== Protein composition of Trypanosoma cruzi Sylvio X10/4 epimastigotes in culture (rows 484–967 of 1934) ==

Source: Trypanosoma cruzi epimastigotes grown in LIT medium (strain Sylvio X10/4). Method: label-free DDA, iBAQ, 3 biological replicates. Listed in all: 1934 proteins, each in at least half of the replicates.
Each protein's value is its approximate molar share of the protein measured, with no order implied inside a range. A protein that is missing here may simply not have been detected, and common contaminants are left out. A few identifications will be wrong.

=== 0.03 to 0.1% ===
  MOQ_007966, Chaperonin HSP60/CNP60, putative
  Tc00.1047053508777.180, Prefoldin subunit 2, putative
  Tc00.1047053509167.140, RNA-binding protein 42 (RNA-binding motif protein 42)
  Tc00.1047053511815.40, RESC1/2 CYTH-like domain-containing protein
  TCDM_00031, Mitochondrial carrier protein
  TCDM_14138, Succinate dehydrogenase cytochrome B subunit

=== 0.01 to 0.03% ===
  A2TEJ8, Thiol transferase Tc52
  claH, Clathrin heavy chain
  ELO1, Fatty acid elongase 1
  FUS1, Ubiquitin-ribosomal protein eL40 fusion protein
  HSP104, ClpB chaperone
  idi1, Isopentenyl-pyrophosphate isomerase
  mcar-2, Metallocarboxypeptidase
  MOQ_000066, Uncharacterized protein
  MOQ_000380, Aspartate aminotransferase, mitochondrial, putative
  MOQ_001354, Replication factor A, 51kDa subunit, putative
  MOQ_001423, Eukaryotic translation initiation factor 3 subunit E
  MOQ_001890, Pyridoxal kinase, putative
  MOQ_002445, Proteasome subunit beta
  MOQ_003003, Tryptophanyl-tRNA synthetase, putative
  MOQ_004303, Proteasome subunit alpha type
  MOQ_004750, Arginase, putative
  MOQ_004837, Protein transport protein Sec13, putative
  MOQ_005152, Adenylate kinase, putative
  MOQ_005585, La RNA binding protein, putative
  MOQ_005605, Mitochondrial processing peptidase alpha subunit
  MOQ_006592, ARMET C-terminal domain-containing protein
  MOQ_007171, 60S ribosomal protein L7a, putative
  MOQ_007398, Uncharacterized protein
  MOQ_007781, Proteasome subunit alpha type
  MOQ_009135, Peptidyl-prolyl cis-trans isomerase
  PEPM, Phosphoenolpyruvate mutase
  PTB, Polypyrimidine binding protein
  pyr4, Dihydroorotate dehydrogenase (fumarate)
  Q4E3K4, C-8 sterol isomerase
  RAB7, GTP-binding protein
  Tc00.1047053472777.20, ER membrane protein complex subunit 7 beta-sandwich domain-containing protein
  Tc00.1047053503399.20, Hydrolase, alpha/beta fold family, putative
  Tc00.1047053503499.10, GMP phosphodiesterase delta subunit domain-containing protein
  Tc00.1047053503593.10, Eukaryotic translation initiation factor eIF-4E, putative
  Tc00.1047053503613.20, Proteasome subunit alpha type
  Tc00.1047053503781.90, Universal minicircle sequence binding protein (UMSBP), putative
  Tc00.1047053503815.10, Alkyl-dihydroxyacetone phosphate synthase, putative
  Tc00.1047053503891.100, Proteasome beta 2 subunit, putative
  Tc00.1047053503893.30, Uncharacterized protein
  Tc00.1047053503929.10, V-type ATPase, A subunit, putative
  Tc00.1047053503935.20, 2-oxoglutarate dehydrogenase, E2 component, dihydrolipoamide succinyltransferase, putative
  Tc00.1047053503939.80, Prolyl-tRNA synthetase, putative
  Tc00.1047053503943.20, Flagellar attachment zone protein 1 conserved domain-containing protein
  Tc00.1047053504013.60, Regulatory subunit of protein kinase a-like protein, putative
  Tc00.1047053504109.160, Electron transfer flavoprotein, putative
  Tc00.1047053504109.90, Ubiquitin carboxyl-terminal hydrolase
  Tc00.1047053504147.70, Uncharacterized protein
  Tc00.1047053504149.175, Mucin-associated surface protein (MASP)
  Tc00.1047053504163.40, Fructose-bisphosphate aldolase
  Tc00.1047053504423.30, Flagellar attachment zone protein 1 conserved domain-containing protein
  Tc00.1047053504427.250, Ubiquitin-activating enzyme E1, putative
  Tc00.1047053504949.30, Succinate dehydrogenase, putative
  Tc00.1047053506125.20, BAR domain-containing protein
  Tc00.1047053506163.50, Saccharopine dehydrogenase NADP binding domain-containing protein
  Tc00.1047053506193.60, Ascorbate-dependent peroxidase, putative
  Tc00.1047053506203.20, Dynein light chain, putative
  Tc00.1047053506221.50, Coatomer subunit epsilon
  Tc00.1047053506221.70, Uncharacterized protein
  Tc00.1047053506239.30, Lectin, putative
  Tc00.1047053506247.230, Prolyl oligopeptidase, putative
  Tc00.1047053506247.310, Cytochrome b5 heme-binding domain-containing protein
  Tc00.1047053506297.220, Uncharacterized protein
  Tc00.1047053506337.50, NIPSNAP domain-containing protein
  Tc00.1047053506337.70, 2-oxoglutarate dehydrogenase E1 component, putative
  Tc00.1047053506435.410, Uracil phosphoribosyltransferase, putative
  Tc00.1047053506467.29, Methyltransferase domain containing protein
  Tc00.1047053506481.20, Uncharacterized protein
  Tc00.1047053506559.200, Thioredoxin, putative
  Tc00.1047053506559.380, Centrin, putative
  Tc00.1047053506559.410, Aminotransferase class IV
  Tc00.1047053506563.210, Calpain-like cysteine peptidase, putative
  Tc00.1047053506583.30, Ubiquitin-like protein, putative
  Tc00.1047053506605.150, 60S ribosomal protein, putative
  Tc00.1047053506605.59, Adenosine 5-monophosphoramidase, putative
  Tc00.1047053506625.70, RNA-binding protein, putative
  Tc00.1047053506743.4, Eukaryotic translation initiation factor 1A, putative
  Tc00.1047053506753.170, Ubiquinone biosynthesis protein COQ4 homolog 2, mitochondrial
  Tc00.1047053506755.20, Paraflagellar rod component, putative
  Tc00.1047053506825.210, Damage-control phosphatase ARMT1-like metal-binding domain-containing protein
  Tc00.1047053506857.20, Pyrroline-5-carboxylate reductase
  Tc00.1047053506859.180, Uncharacterized protein
  Tc00.1047053506905.50, Cystathionine beta-synthase
  Tc00.1047053506925.14, Protein G4
  Tc00.1047053506925.480, Ribokinase
  Tc00.1047053506931.10, Haloacid dehalogenase-like hydrolase, putative
  Tc00.1047053506933.60, Mitochondrial RNA binding protein, putative
  Tc00.1047053506975.40, Aminoacylase, putative
  Tc00.1047053506989.10, EF-hand domain-containing protein
  Tc00.1047053506989.190, Lipophosphoglycan biosynthetic protein, putative
  Tc00.1047053507007.74, Small nuclear ribonucleoprotein Sm-F, putative
  Tc00.1047053507041.50, Ubiquitin-like domain-containing protein
  Tc00.1047053507053.10, 50S ribosomal protein L7Ae, putative
  Tc00.1047053507059.60, Orotidine-5-phosphate decarboxylase/orotate phosphoribosyltransferase, putative
  Tc00.1047053507077.50, Double-stranded DNA-binding domain containing protein
  Tc00.1047053507091.30, Succinate dehydrogenase subunit
  Tc00.1047053507107.40, 3,2-trans-enoyl-CoA isomerase, mitochondrial, putative
  Tc00.1047053507165.30, EF-hand domain-containing protein
  Tc00.1047053507447.19, Microtubule-associated protein, putative
  Tc00.1047053507555.80, Retrotransposon hot spot (RHS) protein, putative
  Tc00.1047053507625.120, Paraflagellar rod component
  Tc00.1047053507649.80, Nucleolar RNA-binding protein, putative
  Tc00.1047053507709.50, 60S ribosomal protein L6, putative
  Tc00.1047053507787.100, Gamma-glutamylcysteine synthetase, putative
  Tc00.1047053507811.60, Vesicle-associated membrane protein, putative
  Tc00.1047053507867.70, Prefoldin subunit, putative
  Tc00.1047053507927.20, Mitochondrial oligo_U binding protein TBRGG1, putative
  Tc00.1047053507951.114, High mobility group protein, putative
  Tc00.1047053507967.30, CSN8/PSMD8/EIF3K domain-containing protein
  Tc00.1047053508153.400, Serine/threonine protein kinase, putative
  Tc00.1047053508153.994, Cytochrome c oxidase copper chaperone, putative
  Tc00.1047053508173.180, Nuclear transport factor 2 protein(NFT2), putative
  Tc00.1047053508175.146, 60S ribosomal protein L23a, putative
  Tc00.1047053508207.70, Adenine phosphoribosyltransferase, putative
  Tc00.1047053508209.140, Protein disulfide isomerase, putative
  Tc00.1047053508231.170, Rab-GAP TBC domain-containing protein
  Tc00.1047053508257.150, Small nuclear ribonucleoprotein SmD3, putative
  Tc00.1047053508269.40, Trichohyalin-plectin-homology domain-containing protein
  Tc00.1047053508271.10, Phenylalanyl-tRNA synthetase, putative
  Tc00.1047053508297.50, Short chain dehydrogenase, putative
  Tc00.1047053508299.80, Threonyl-tRNA synthetase, putative
  Tc00.1047053508307.150, Uncharacterized protein
  Tc00.1047053508325.160, Retrotransposon hot spot (RHS) protein, putative
  Tc00.1047053508461.10, Present in the outer mitochondrial membrane proteome 6
  Tc00.1047053508461.80, Prostaglandin F2alpha synthase
  Tc00.1047053508465.90, Galactokinase, putative
  Tc00.1047053508479.350, Uncharacterized protein
  Tc00.1047053508501.250, Thymidylate kinase-like domain-containing protein
  Tc00.1047053508503.100, Uncharacterized protein
  Tc00.1047053508507.40, Stress-response A/B barrel domain-containing protein
  Tc00.1047053508515.20, Protein translation factor SUI1 homolog, putative
  Tc00.1047053508541.230, Casein kinase, putative
  Tc00.1047053508547.180, MPN domain-containing protein
  Tc00.1047053508577.140, Peptidyl-prolyl cis-trans isomerase
  Tc00.1047053508577.160, Proteasome subunit beta type
  Tc00.1047053508625.130, Stress-inducible protein STI1-like, putative
  Tc00.1047053508717.30, Phosphoribosylpyrophosphate synthetase, putative
  Tc00.1047053508719.60, Kinetoplast DNA-associated protein, putative
  Tc00.1047053508739.60, Histone H4
  Tc00.1047053508805.20, ARMET C-terminal domain-containing protein
  Tc00.1047053508857.50, Nuclear migration protein nudC
  Tc00.1047053508881.120, Prefoldin subunit 3
  Tc00.1047053508895.60, RNA-binding protein, putative
  Tc00.1047053508919.140, Eukaryotic translation initiation factor 3 subunit a
  Tc00.1047053508989.110, Uncharacterized protein
  Tc00.1047053508999.190, Calpain-like cysteine peptidase, putative
  Tc00.1047053509049.40, Prefoldin subunit
  Tc00.1047053509051.40, Adenosine kinase, putative
  Tc00.1047053509099.110, Uncharacterized protein
  Tc00.1047053509153.90, Bifunctional dihydrofolate reductase-thymidylate synthase
  Tc00.1047053509161.60, AMMECR1 domain-containing protein
  Tc00.1047053509213.100, 3-ketoacyl-CoA reductase
  Tc00.1047053509213.40, Kinetoplast DNA-associated protein
  Tc00.1047053509317.60, RNA-binding protein, putative
  Tc00.1047053509553.40, Ribonuclease mar1, putative
  Tc00.1047053509567.40, Nuclear transport factor 2, putative
  Tc00.1047053509577.9, Uncharacterized protein
  Tc00.1047053509611.160, Proteasome regulatory non-ATPase subunit, putative
  Tc00.1047053509749.10, Biotin/lipoate protein ligase, putative
  Tc00.1047053509769.60, Succinate dehydogenase/fumarate reductase N-terminal domain-containing protein
  Tc00.1047053509777.70, Calcium-transporting ATPase
  Tc00.1047053509797.40, Isoleucyl-tRNA synthetase, putative
  Tc00.1047053509859.40, Cytosolic leucyl aminopeptidase, putative
  Tc00.1047053509935.20, CSD domain-containing protein
  Tc00.1047053509965.30, Small nuclear ribonucleoprotein Sm-E, putative
  Tc00.1047053509999.90, Carnitine/choline acetyltransferase, putative
  Tc00.1047053510105.50, Fibrillarin, putative
  Tc00.1047053510131.30, Uncharacterized protein
  Tc00.1047053510187.100, Glucokinase 1, putative
  Tc00.1047053510187.20, Tyrosine aminotransferase, putative
  Tc00.1047053510187.480, Phosphomannomutase
  Tc00.1047053510215.10, NADH-dependent fumarate reductase, putative
  Tc00.1047053510311.70, 26S protease regulatory subunit, putative
  Tc00.1047053510347.29, Uncharacterized protein
  Tc00.1047053510421.210, JAB1/MPN/MOV34 metalloenzyme domain-containing protein
  Tc00.1047053510421.220, Uncharacterized protein
  Tc00.1047053510429.50, p21 antigen protein, putative
  Tc00.1047053510431.250, Phosphoribosylpyrophosphate synthetase, putative
  Tc00.1047053510509.50, Mitochondrial RNA binding protein, putative
  Tc00.1047053510565.141, Uncharacterized protein
  Tc00.1047053510635.40, Uncharacterized protein
  Tc00.1047053510741.180, ATP-dependent RNA helicase, putative
  Tc00.1047053510777.20, Aspartyl-tRNA synthetase, putative
  Tc00.1047053510837.20, Glutamamyl carboxypeptidase, putative
  Tc00.1047053510877.40, DNA/RNA-binding protein Alba-like domain-containing protein
  Tc00.1047053510877.60, RuvB-like helicase
  Tc00.1047053510943.33, Fatty acyl CoA synthetase, putative
  Tc00.1047053510943.50, Delta-1-pyrroline-5-carboxylate dehydrogenase, putative
  Tc00.1047053510947.10, Mannose-1-phosphate guanyltransferase, putative
  Tc00.1047053510947.30, Uncharacterized protein
  Tc00.1047053511015.30, Trichohyalin, putative
  Tc00.1047053511021.10, Serine/threonine-protein phosphatase
  Tc00.1047053511025.110, Dihydrolipoyl dehydrogenase
  Tc00.1047053511049.40, Leucyl-tRNA synthetase, putative
  Tc00.1047053511051.70, Aminopeptidase
  Tc00.1047053511153.64, Histone H2B
  Tc00.1047053511217.200, Tyrosyl or methionyl-tRNA synthetase, putative
  Tc00.1047053511239.110, Thioredoxin domain-containing protein
  Tc00.1047053511281.40, Diphosphomevalonate decarboxylase
  Tc00.1047053511285.120, ATP-dependent RNA helicase, putative
  Tc00.1047053511289.59, HTH cro/C1-type domain-containing protein
  Tc00.1047053511323.40, Histone H2A
  Tc00.1047053511353.10, Peptidylprolyl isomerase
  Tc00.1047053511391.160, Cytochrome c1, heme protein, mitochondrial, putative
  Tc00.1047053511407.60, Small GTP-binding protein Rab11, putative
  Tc00.1047053511469.100, 2-oxoisovalerate dehydrogenase beta subunit, mitochondrial, putative
  Tc00.1047053511469.40, Ubiquinol-cytochrome c reductase complex 14 kDa protein
  Tc00.1047053511511.170, ADP-ribosylation factor-like protein, putative
  Tc00.1047053511529.160, 3-hydroxyisobutyryl-CoA hydrolase, mitochondrial
  Tc00.1047053511621.40, Uncharacterized protein
  Tc00.1047053511625.50, Obg-like ATPase 1
  Tc00.1047053511693.90, Electron-transfer-flavoprotein, alpha polypeptide, putative
  Tc00.1047053511725.174, Small nuclear ribonucleoprotein Sm-G, putative
  Tc00.1047053511727.140, Phenylalanyl-tRNA synthetase alpha chain, putative
  Tc00.1047053511727.190, PTBP1-like RNA recognition motif 2 domain-containing protein
  Tc00.1047053511727.50, Uncharacterized protein
  Tc00.1047053511729.60, MORN repeat-containing protein 1
  Tc00.1047053511751.22, Ubiquitin-like domain-containing protein
  Tc00.1047053511903.190, STOP axonemal protein
  tcact1, Aspartate carbamoyltransferase
  tcact2, Aspartate carbamoyltransferase
  tccb, Cathepsin B-like protease
  TCDM_00108, Proteasome subunit beta type
  TCDM_00259, Enoyl-CoA hydratase
  TCDM_00323, Elongation initiation factor 2 alpha subunit
  TCDM_00376, Quinone oxidoreductase
  TCDM_00418, Nuclear segregation protein
  TCDM_00499, Fibrillarin
  TCDM_00653, Aminopeptidase
  TCDM_00673, Uncharacterized protein
  TCDM_00707, Lanosterol 14-alpha-demethylase
  TCDM_00812, Malic enzyme
  TCDM_01035, ARM-like helical domain-containing protein
  TCDM_01121, Protein MEMO1
  TCDM_01223, Eukaryotic translation initiation factor 3 subunit L
  TCDM_01334, Acyl-ACP thioesterase-like C-terminal domain-containing protein
  TCDM_01513, Adenosine kinase
  TCDM_01529, Mitochondrial oligo U binding protein TBRGG1
  TCDM_01672, Polyadenylate-binding protein
  TCDM_01769, Serine/threonine protein kinase
  TCDM_01841, Transmembrane protein
  TCDM_01935, Cysteine dioxygenase
  TCDM_01945, Mercaptopyruvate sulfurtransferase
  TCDM_01989, Mucin-associated surface protein (MASP)
  TCDM_02077, Protein mkt1
  TCDM_02127, Eukaryotic translation initiation factor 3 subunit 7-like protein
  TCDM_02137, Aldehyde dehydrogenase
  TCDM_02223, 2-methoxy-6-polyprenyl-1,4-benzoquinol methylase, mitochondrial
  TCDM_02352, RNA-binding protein
  TCDM_02373, Elongation factor Tu
  TCDM_02558, Uncharacterized protein
  TCDM_02681, Glucosamine-6-phosphate isomerase
  TCDM_02932, NADH dehydrogenase
  TCDM_02978, Uncharacterized protein
  TCDM_03086, ABC transporter
  TCDM_03088, Arginine kinase
  TCDM_03093, Calmodulin
  TCDM_03298, Nucleoside phosphorylase
  TCDM_03319, LsmAD domain-containing protein
  TCDM_03396, Uncharacterized protein
  TCDM_03590, D-isomer specific 2-hydroxyacid dehydrogenase-protein
  TCDM_03633, Aspartate aminotransferase
  TCDM_03994, 3,2-trans-enoyl-CoA isomerase
  TCDM_04036, Uncharacterized protein
  TCDM_04053, Eukaryotic translation initiation factor 5
  TCDM_04086, Proteasome regulatory non-ATPase subunit 11
  TCDM_04105, Squalene monooxygenase
  TCDM_04158, Adenylate kinase
  TCDM_04186, 2-oxoisovalerate dehydrogenase alpha subunit
  TCDM_04251, ATP synthase F1 subunit gamma protein
  TCDM_04483, Eukaryotic peptide chain release factor subunit 1
  TCDM_04540, Chaperonin containing t-complex protein
  TCDM_04570, Serine/threonine-protein phosphatase
  TCDM_04657, Mitochondrial processing peptidase alpha subunit
  TCDM_04684, Dihydrolipoamide acetyltransferase
  TCDM_04685, La RNA binding protein
  TCDM_04713, Asparaginyl-tRNA synthetase
  TCDM_04844, Vacuolar-type proton translocating pyrophosphatase 1
  TCDM_05053, ATP-dependent zinc metallopeptidase
  TCDM_05062, Mannose-6-phosphate isomerase
  TCDM_05157, Translation initiation factor
  TCDM_05191, Thioredoxin domain-containing protein
  TCDM_05262, Uncharacterized protein
  TCDM_05264, Pyruvate dehydrogenase E1 component subunit alpha
  TCDM_05715, Rhodanese domain-containing protein
  TCDM_05764, Eukaryotic translation initiation factor 2 subunit
  TCDM_05794, Proteasome regulatory non-ATPase subunit 7
  TCDM_05877, Proteasome subunit beta type
  TCDM_05967, Histidine ammonia-lyase
  TCDM_06069, Peptidase M20/M25/M40
  TCDM_06071, 3-ketoacyl-CoA reductase
  TCDM_06206, Fatty acyl CoA synthetase 2
  TCDM_06208, Fatty acyl CoA synthetase 2
  TCDM_06442, Heat shock protein HslVU
  TCDM_06571, COP-coated vesicle membrane protein
  TCDM_06590, Glucokinase
  TCDM_06595, Tyrosine aminotransferase
  TCDM_06638, Fe2OG dioxygenase domain-containing protein
  TCDM_06677, TOG domain-containing protein
  TCDM_06709, C2 domain-containing protein
  TCDM_06720, Uncharacterized protein
  TCDM_07430, Uncharacterized protein
  TCDM_07451, Uncharacterized protein
  TCDM_07462, Putative electron-transfer-flavoprotein, alpha polypeptide
  TCDM_07647, 2-oxoglutarate dehydrogenase subunit
  TCDM_07668, Nucleolar protein
  TCDM_07694, Uncharacterized protein
  TCDM_07745, Regulatory subunit of protein kinase a-like protein
  TCDM_07814, GRAM domain-containing protein
  TCDM_07976, Glutamamyl carboxypeptidase
  TCDM_08009, Isovaleryl-coA dehydrogenase
  TCDM_08046, Uncharacterized protein
  TCDM_08178, Lysine--tRNA ligase
  TCDM_08257, Metal binding protein
  TCDM_08270, Inositol-3-phosphate synthase
  TCDM_08376, Haloacid dehalogenase-like hydrolase
  TCDM_08498, Ubiquitin-like domain-containing protein
  TCDM_08570, Nucleoporin (NUP54/57)
  TCDM_08701, 3-ketoacyl-CoA thiolase
  TCDM_08767, Uncharacterized protein
  TCDM_08893, Aminoglycoside phosphotransferase domain-containing protein
  TCDM_09280, NAD(P)-dependent steroid dehydrogenase protein
  TCDM_09350, ATP-dependent Clp protease subunit
  TCDM_09411, Nucleosome assembly protein
  TCDM_09422, Calpain cysteine peptidase
  TCDM_09750, Axoneme central apparatus protein
  TCDM_09927, Farnesyl pyrophosphate synthase
  TCDM_09935, Putative I/6 autoantigen
  TCDM_10116, CS domain-containing protein
  TCDM_10151, Uncharacterized protein
  TCDM_10422, Calreticulin
  TCDM_10529, 3,2-trans-enoyl-CoA isomerase
  TCDM_11062, Chaperone DNAJ protein
  TCDM_11175, Retrotransposon hot spot (RHS) protein
  TCDM_11574, 6-phosphogluconolactonase
  TCDM_11999, Trifunctional enzyme alpha subunit
  TCDM_13603, Saccharopine dehydrogenase
  TCDM_13787, Peptidyl-prolyl cis-trans isomerase
  TCDM_13854, BAR domain-containing protein
  TCDM_13861, Uncharacterized protein
  TCDM_13878, Glutaredoxin
  TCDM_13950, Glutathione peroxidase
  TCDM_13966, Ribosomal protein S19
  TCDM_13972, Riboflavin kinase
  TCDM_14011, Uncharacterized protein
  TCDM_14016, Uncharacterized protein
  TCDM_14062, CS domain-containing protein
  TCDM_14107, Acyl-CoA dehydrogenase
  TCDM_14221, Peptidase t
  TCDM_14238, Peptidyl-prolyl cis-trans isomerase
  TCDM_14242, Uncharacterized protein
  TCDM_14270, Peptide methionine sulfoxide reductase
  TCDM_14289, Lactoylglutathione lyase-like protein
  TCDM_14336, Ras-related protein rab-2a
  TCDM_14392, Mitochondrial RNA-binding protein 2
  TCDM_14416, Uncharacterized protein
  TCDM_14419, Histone H3 variant
  TCDM_14496, Bromo domain-containing protein
  TCDM_14499, Proteasome beta 3 subunit
  TCDM_14515, S-phase kinase-associated protein
  TCH4, Proton motive ATPase 4

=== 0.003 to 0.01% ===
  ABCG1, ABCG1 protein
  AdK6, Adenylate kinase 6
  MOQ_001830, Uncharacterized protein
  MOQ_003531, Radial spoke protein 3, putative
  MOQ_003573, Thiol-dependent reductase 1, putative
  MOQ_004129, EF-hand domain-containing family member C2
  MOQ_005336, ATP synthase F1 subunit gamma protein, putative
  MOQ_006338, Thiolase protein-like protein
  MOQ_007756, Peptidase t, putative
  Tc00.1047053503603.10, Mitochondrial RNA binding complex 1 subunit
  Tc00.1047053503995.50, Oligopeptidase B, putative
  Tc00.1047053504057.40, NAD-dependent epimerase/dehydratase domain-containing protein
  Tc00.1047053504069.90, Centromere/microtubule binding protein cbf5, putative
  Tc00.1047053504105.220, Uncharacterized protein
  Tc00.1047053504147.200, Proteasome regulatory ATPase subunit, putative
  Tc00.1047053504153.200, Radial spoke head protein 9 homolog
  Tc00.1047053504867.40, Acetyltransferase, putative
  Tc00.1047053505997.60, Retrotransposon hot spot (RHS) protein, putative
  Tc00.1047053506301.30, Nucleoporin
  Tc00.1047053506457.40, Hypoxanthine-guanine phosphoribosyltransferase, putative
  Tc00.1047053506513.100, ER membrane protein complex subunit 2
  Tc00.1047053506649.70, Fructose-1,6-bisphosphatase, cytosolic, putative
  Tc00.1047053506797.120, RRM domain-containing protein
  Tc00.1047053506811.190, UDP-galactose 4-epimerase
  Tc00.1047053506831.70, Glutamyl-tRNA synthetase, putative
  Tc00.1047053506885.320, Uncharacterized protein
  Tc00.1047053506925.190, Prefoldin subunit 4
  Tc00.1047053506933.20, Ribonucleoside-diphosphate reductase
  Tc00.1047053506989.160, Peroxisomal targeting signal type 2 receptor, putative
  Tc00.1047053507019.40, Histidyl-tRNA synthetase, putative
  Tc00.1047053507053.40, Uncharacterized protein
  Tc00.1047053507251.30, Transmembrane 9 superfamily member
  Tc00.1047053507615.70, Deoxyhypusine hydroxylase
  Tc00.1047053507625.70, C3H1-type domain-containing protein
  Tc00.1047053507663.30, Coiled-coil domain-containing protein
  Tc00.1047053507671.30, 25 kDa translation elongation factor 1-beta
  Tc00.1047053507677.50, Uncharacterized protein
  Tc00.1047053507723.130, Eukaryotic translation initiation factor 3 subunit 8, putative
  Tc00.1047053507809.70, Small ubiquitin protein, putative
  Tc00.1047053507913.20, Phosphomevalonate kinase-like protein, putative
  Tc00.1047053508153.460, SAM domain-containing protein
  Tc00.1047053508153.60, Aminopeptidase
  Tc00.1047053508209.150, ER membrane protein complex subunit 7 beta-sandwich domain-containing protein
  Tc00.1047053508231.40, Glycosomal membrane protein
  Tc00.1047053508277.160, Glutaminyl-tRNA synthetase, putative
  Tc00.1047053508299.20, Mitochondrial carrier protein
  Tc00.1047053508405.30, Phosphatase-like protein, putative
  Tc00.1047053508461.290, 4E-interacting protein
  Tc00.1047053508461.370, Uncharacterized protein
  Tc00.1047053508707.224, Tubulin-specific chaperone A
  Tc00.1047053508741.300, Proteasome regulatory non-ATPase subunit 6, putative
  Tc00.1047053508799.190, RNA-binding protein
  Tc00.1047053508851.59, ATP synthase, putative
  Tc00.1047053509057.20, Importin subunit alpha
  Tc00.1047053509207.40, Tripartite attachment complex protein 102
  Tc00.1047053509553.30, Ribonuclease mar1, putative
  Tc00.1047053509607.70, Serine/threonine protein kinase, putative
  Tc00.1047053509627.40, Uncharacterized protein
  Tc00.1047053509877.40, Ankyrin/TPR repeat protein
  Tc00.1047053509911.74, Uncharacterized protein
  Tc00.1047053509937.39, Mitochondrial import inner membrane translocase subunit TIM50
  Tc00.1047053509965.220, Succinate dehydrogenase subunit
  Tc00.1047053510039.40, Nitrilase, putative
  Tc00.1047053510353.10, Major vault protein
  Tc00.1047053510407.90, Serine hydroxymethyltransferase
  Tc00.1047053510655.120, Aminopeptidase P, putative
  Tc00.1047053510683.20, Uncharacterized protein
  Tc00.1047053510911.10, Profilin
  Tc00.1047053511229.110, Glycyl-tRNA synthetase, putative
  Tc00.1047053511281.59, Signal recognition particle subunit SRP19
  Tc00.1047053511303.34, Macro domain-containing protein
  Tc00.1047053511365.70, Proteasome regulatory non-ATPase subunit, putative
  Tc00.1047053511497.19, Amastin, putative
  Tc00.1047053511693.70, Cilia- and flagella-associated protein 52
  Tc00.1047053511727.120, Ethanolamine-phosphate cytidylyltransferase, putative
  Tc00.1047053511825.80, I/6 autoantigen, putative
  Tcc1l8.3, Putative proteasome regulatory ATPase subunit 3
  TCDM_00051, Ubiquinone biosynthesis O-methyltransferase, mitochondrial
  TCDM_00116, DUF4201 domain-containing protein
  TCDM_00427, Glycylpeptide N-tetradecanoyltransferase
  TCDM_00679, AB hydrolase-1 domain-containing protein
  TCDM_00861, Ubiquitin carboxyl-terminal hydrolase
  TCDM_01096, Pumilio protein
  TCDM_01202, RNA-editing substrate-binding complex 6 protein domain-containing protein
  TCDM_01209, ER membrane protein complex subunit 3
  TCDM_01832, Deoxyuridine triphosphatase
  TCDM_02375, Alcohol dehydrogenase
  TCDM_02525, Pyrroline-5-carboxylate reductase
  TCDM_02981, Hsc70-interacting protein
  TCDM_03038, Lipophosphoglycan biosynthetic protein
  TCDM_03690, Enoyl-CoA hydratase/isomerase family protein
  TCDM_03952, Uncharacterized protein
  TCDM_04164, Vesicule-associated membrane protein
  TCDM_04262, Succinate dehydrogenase flavoprotein subunit
  TCDM_04267, Generic methyltransferase
  TCDM_04357, Translation initiation factor
  TCDM_04446, Proteasome regulatory non-ATPase subunit
  TCDM_04526, Arginyl-tRNA synthetase
  TCDM_04644, Phosphotransferase
  TCDM_04728, Thioredoxin
  TCDM_04833, GOLD domain-containing protein
  TCDM_05039, Glucose-6-phosphate isomerase
  TCDM_05511, Thioredoxin domain-containing protein
  TCDM_05572, Ubiquitin hydrolase
  TCDM_05606, Leucyl-tRNA synthetase
  TCDM_05627, Ribonuclease L inhibitor
  TCDM_05965, Prolyl oligopeptidase
  TCDM_06190, Dymeclin
  TCDM_06540, Phosphomannomutase
  TCDM_06891, Mitochondrial processing peptidase alpha subunit
  TCDM_07377, Uncharacterized protein
  TCDM_07959, 40S ribosomal protein S6
  TCDM_08028, Uncharacterized protein
  TCDM_08436, Peroxisome targeting signal 1 receptor
  TCDM_10924, Heat shock protein-like protein
  TCDM_13932, MIT domain-containing protein
  TCDM_14237, Histone H2B
  TCDM_14317, Valyl-tRNA synthetase